# Sus scrofa FAM3C Protein FAM3C

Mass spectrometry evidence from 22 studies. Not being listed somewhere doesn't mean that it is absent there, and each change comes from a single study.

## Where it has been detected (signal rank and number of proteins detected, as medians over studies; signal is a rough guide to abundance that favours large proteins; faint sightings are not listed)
* cerebrospinal fluid [#150 of 740 (1 study)]
* anterior pituitary cells [#470 of 6400 (1 study)]
* granulosa cells [#520 of 3700 (2 studies, 280 to 760)]
* distal colon [#640 of 3200 (1 study)]
* ileum [#730 of 3300 (1 study)]
* duodenum [#850 of 3500 (1 study)]
* sperm [#660 of 1800 (1 study)]
* jejunum [#940 of 3500 (1 study)]
* pancreas [#1400 of 6500 (2 studies, 1100 to 1700)]
* sperm [#800 of 1700 (1 study)]
* cecum [#1200 of 3500 (1 study)]
* proximal colon [#1200 of 3500 (1 study)]
* pancreatic ductal organoids [#1900 of 8300 (1 study)]
* liver [#2100 of 5600 (1 study)]
* breast [#1400 of 2200 (1 study)]
* endometrium [#2500 of 5100 (1 study)]
* lung [#2800 of 6100 (1 study)]
* longissimus dorsi muscle [#2900 of 5100 (1 study)]
* lung [#2900 of 4600 (1 study)]
* left atrium [#3100 of 5200 (1 study)]
* left ventricle [#3200 of 5000 (1 study)]
* right atrium [#3400 of 5200 (1 study)]
* right ventricle [#3400 of 5000 (1 study)]

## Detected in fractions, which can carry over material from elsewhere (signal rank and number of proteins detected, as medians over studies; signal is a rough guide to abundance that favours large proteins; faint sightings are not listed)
* gastric parietal cells, stimulation-associated vesicles [#12 of 2400 (1 study)]
* gastric parietal cells, tubulovesicles [#150 of 2400 (1 study)]
* seminal plasma, extracellular vesicles [#260 of 1500 (4 studies, 160 to 270)]

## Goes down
* 6 months vs 0 months old, large-body Lijiang pigs [longissimus dorsi muscle of large-body Lijiang pigs]: quantified only in large 0 mo (n=3)